## Bacillus subtilis yutG – Uncharacterized protein YutG

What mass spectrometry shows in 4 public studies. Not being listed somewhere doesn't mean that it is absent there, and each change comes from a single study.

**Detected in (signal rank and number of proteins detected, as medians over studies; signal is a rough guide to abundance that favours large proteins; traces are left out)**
- spores and germinating cells | rank 470 of 1500 (1 study)
- spores | rank 700 of 1500 (2 studies, 650 to 750)

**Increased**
- 32 h vs 8 h of biofilm growth — pellicle biofilm of Bacillus subtilis NCIB 3610 — quantified only in 32 h (n=3)
- moderate high-pressure superdormant spores vs initial dormant spores — spores of Bacillus subtilis strain PS533 — 1.6× (n=4)